Bcorl1 – BCL-6 corepressor-like protein 1, Mus musculus [A2AQH4]

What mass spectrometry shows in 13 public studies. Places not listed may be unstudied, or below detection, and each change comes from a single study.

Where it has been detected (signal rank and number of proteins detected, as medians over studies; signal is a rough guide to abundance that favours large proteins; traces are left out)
- Th2 cells [no. 4400 of 7200 (1 study)]
- hepatoma cells [no. 5200 of 8600 (1 study)]
- embryonic stem cells [no. 4800 of 7200 (1 study)]

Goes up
- mouse embryonic fibroblasts and early iPSC colonies during reprogramming with Yamanaka factors; CYLD-deficient vs wild-type, day 4 of reprogramming: 1.6x (n=3)
- chromatin purified by SPACE from 46C mouse embryonic stem cells; 2i + LIF medium vs serum + LIF medium: 2.1x (n=2)
- intestinal epithelial cells isolated from the colon of mice; wild-type Citrobacter rodentium infection vs uninfected: 19x (n=2)
- MutuDC dendritic cell line from mouse; bafilomycin A1 vs mock: quantified only in BafA1 (n=3)
- in vitro polarised CD4+ T cells from spleen and lymph nodes of mice; HDAC1 knockout vs wild type, under classical Th2 polarisation: 1.4x (n=4)

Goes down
- allograft tumors of mouse melanoma cells grown in C57BL/6 mice; Ndufs4 knockout vs non-targeting control: 1.3x (n=4)

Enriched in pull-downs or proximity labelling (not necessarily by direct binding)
- streptavidin pull-downs of nuclear lysates from mouse embryonic stem cells expressing BASU-tagged constructs; TAF3 reader-BASU pull-down vs nuclear BASU alone: quantified only in TAF3 reader (n=4)
- ChIP pull-downs of crosslinked chromatin from mouse R1E embryonic stem cells; TRF2 ChIP vs IgG ChIP: quantified only in TRF2 ChIP (n=4)
- ChIP pull-downs of crosslinked chromatin from mouse liver; TRF2 ChIP vs IgG ChIP: quantified only in TRF2 ChIP (n=4)

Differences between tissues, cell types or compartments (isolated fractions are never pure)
- mouse neural stem cells; nucleus vs whole cell input: 1.9x higher (n=4)

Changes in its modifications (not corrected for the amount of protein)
- S1474 phosphorylation (A2AQH4): mouse Ba/F3 pro-B cells expressing JAK2 V617F; Ybx1 shRNA knockdown vs non-targeting shRNA: 1.8x lower (n=4)
- S597 phosphorylation (A2AQH4): mouse 3T3-L1 adipocytes differentiated in culture; chronic insulin vs untreated, both insulin-stimulated: 1.6x higher (n=4)